Title: Cryba1 Beta-crystallin A1 in Mus musculus

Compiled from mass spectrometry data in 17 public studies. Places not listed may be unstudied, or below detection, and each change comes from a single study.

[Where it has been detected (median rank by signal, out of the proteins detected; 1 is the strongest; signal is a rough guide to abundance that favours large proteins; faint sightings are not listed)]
• lens fiber cells | #2 of 2300 (1 study)
• lens | #6 of 3100 (2 studies, 5 to 8)
• cornea (Mus musculus with Homo sapiens) | #78 of 830 (1 study)
• cornea | #180 of 880 (1 study)
• retina | #540 of 3800 (10 studies, middle half 240 to 1700)
• neural retina | #1600 of 5300 (1 study)
• thoracic aorta | #5400 of 7900 (1 study)

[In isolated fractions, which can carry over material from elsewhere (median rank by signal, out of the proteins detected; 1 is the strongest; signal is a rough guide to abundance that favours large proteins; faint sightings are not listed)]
• lens, membranes | #9 of 330 (1 study)
• lens, cytoskeleton | #14 of 200 (1 study)

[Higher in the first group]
• postnatal day 1 vs embryonic day 15.5, wild type — whole lenses of postnatal day 1 C57BL/6J mice vs whole lenses of embryonic day 15.5 C57BL/6J mice — 2.9× (n=3)
• postnatal day 30 vs postnatal day 1, wild type — whole lenses of postnatal day 30 C57BL/6J mice vs whole lenses of postnatal day 1 C57BL/6J mice — 2× (n=3)

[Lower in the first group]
• K6W-Ub transgenic vs wild type, at postnatal day 1 — whole lenses of postnatal day 1 C57BL/6J mice — 1.8× (n=3)